Intracellular metabolites of Streptococcus gordonii DL1 grown on glucose

Streptococcus gordonii is an early colonizer of tooth surfaces that helps periodontal pathogens settle in dental plaque. Cells were grown aerobically at 37 °C in a chemically defined medium with 0.2% glucose, washed with water, extracted and measured by GC-MS after methoximation and trimethylsilylation. These cultures are the untreated reference for experiments with the rare sugar D-tagatose.

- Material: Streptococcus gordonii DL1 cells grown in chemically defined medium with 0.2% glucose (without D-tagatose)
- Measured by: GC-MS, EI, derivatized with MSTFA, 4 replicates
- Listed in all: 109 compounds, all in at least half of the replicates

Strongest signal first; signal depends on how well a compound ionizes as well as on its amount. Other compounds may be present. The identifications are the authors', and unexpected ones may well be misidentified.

rank,metabolite
1,Phosphate
2,Glutamic acid
3,Lactic acid
4,Pyroglutamic acid
5,Alanine
6,Inosine
7,Hypoxanthine
8,Ornithine
9,Leucine
10,Phenylalanine
11,Fructose 6-phosphate
12,Glucose
13,Valine
14,Lysine
15,Adenosine
16,Uridine
17,Isoleucine
18,Alanylalanine
19,Glycine
20,Proline
21,3-Phosphoglyceric acid
22,Cysteine
23,Aconitic acid
24,Uracil
25,Aspartic acid
26,Palmitic acid
27,Tryptophan
28,Nicotinamide
29,Stearic acid
30,Threonine
31,Trehalose
32,Maltose
33,Ribose
34,2-Hydroxypyridine
35,Adenine
36,Citrulline
37,Nicotinic acid
38,Methionine
39,Thymine
40,Guanosine
41,Serine
42,Xanthosine
43,Deoxyguanosine
44,Dihydroxyacetone phosphate
45,Tyrosine
46,Sorbitol 6-phosphate
47,Glycolic acid
48,Arabinose 5-phosphate
49,Orotic acid
50,3-Hydroxybutyric acid
51,Erythrose
52,Histidine
53,Guanine
54,Dihydroxyacetone
55,Putrescine
56,Lactose
57,4-Hydroxybenzoic acid
58,Elaidic acid
59,UDP
60,Homoserine
61,Glyceric acid
62,Fumaric acid
63,Maltotetraose
64,Urea
65,O-Acetylserine
66,Pantothenic acid
67,Ribulose 5-phosphate
68,N-Acetylglutamic acid
69,Asparagine
70,Sorbitol
71,"1,6-Anhydroglucose"
72,2'-Deoxyadenosine
73,Homocysteine
74,2-Aminobutyric acid
75,Lauric acid
76,Psicose
77,N-Acetylornithine
78,3-Methyl-2-oxovaleric acid
79,Oleic acid
80,Gluconic acid
81,GABA
82,Cysteine sulfinic acid
83,3-Phenyllactic acid
84,Maltotriose
85,Myristic acid
86,Methionine sulfoxide
87,Cytidine
88,Prephenic acid
89,5'-Methylthioadenosine
90,2-Deoxyribose 5-phosphate
91,N-Acetylaspartic acid
92,1-Hexadecanol
93,Thymidine
94,Nonanoic acid
95,Arachidic acid
96,Citramalic acid
97,Mannitol
98,Turanose
99,N-Acetylputrescine
100,Pentadecanoic acid
101,Xanthine
102,Raffinose
103,Palmitoleic acid
104,Cytosine
105,Melibiose
106,Citric acid
107,Inositol
108,Decanoic acid
109,Sucrose

Glutamic acid and lactic acid are among the strongest signals, alongside phosphate. Purine metabolites stand out, with inosine, hypoxanthine and adenosine ranking higher here than many amino acids. Ornithine and citrulline are detected, which is consistent with arginine catabolism.